# Serum metabolites in MDA-MB-231 xenograft-bearing nude mice treated with doxorubicin plus 5-fluorouracil versus untreated

Female BALB/c nude mice with subcutaneous MDA-MB-231 triple-negative breast cancer xenografts received doxorubicin and 5-fluorouracil as separate intraperitoneal injections over two weeks. Untreated tumor-bearing mice served as controls. Doxorubicin intercalates into DNA and poisons topoisomerase II, and 5-fluorouracil is a pyrimidine analogue that blocks thymidylate synthase. Serum was profiled by untargeted reversed-phase LC-MS in positive mode.

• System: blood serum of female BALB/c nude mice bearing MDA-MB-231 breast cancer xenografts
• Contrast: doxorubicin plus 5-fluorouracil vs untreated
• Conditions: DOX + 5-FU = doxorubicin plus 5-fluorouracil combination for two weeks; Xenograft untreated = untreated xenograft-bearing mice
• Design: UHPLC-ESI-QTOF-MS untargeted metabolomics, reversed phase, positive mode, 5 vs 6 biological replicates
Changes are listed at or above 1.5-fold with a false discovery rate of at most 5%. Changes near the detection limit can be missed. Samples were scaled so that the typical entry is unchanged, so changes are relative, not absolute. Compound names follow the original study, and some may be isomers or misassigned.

Of 90 compounds compared, none was higher and 3 lower in “DOX + 5-FU” than in “Xenograft untreated”.

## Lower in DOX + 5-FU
• Sphinganine	3.4×, 5/5 agree, q=0.03
• Fucose	2.7×, 4/4 agree, q=0.03
• 1-Methylguanine	2.1×, 5/5 agree, q=0.004

The combination lowered three metabolites: sphinganine, fucose and 1-methylguanine, a modified base released when RNA is turned over. Neither drug alone lowered them to a similar degree. Sphinganine instead rose in mice given 5-fluorouracil by itself.